# moaD (Molybdopterin converting factor, small subunit) in Pseudomonas aeruginosa

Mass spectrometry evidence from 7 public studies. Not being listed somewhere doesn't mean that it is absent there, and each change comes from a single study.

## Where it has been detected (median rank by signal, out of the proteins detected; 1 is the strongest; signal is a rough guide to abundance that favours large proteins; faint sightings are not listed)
cultured cells: #1800 of 2800 (7 studies, 710 to 2400)

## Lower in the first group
hydrogen peroxide (2 h) vs untreated 2 h control — Pseudomonas aeruginosa clinical isolate LESB58 grown in cation-adjusted Mueller-Hinton broth — 2.5x (n=4)
nutrient-replete growth vs 48 h nitrogen starvation — Pseudomonas aeruginosa UCBPP-PA14 cells in MOPS minimal medium — 2.4x (n=4)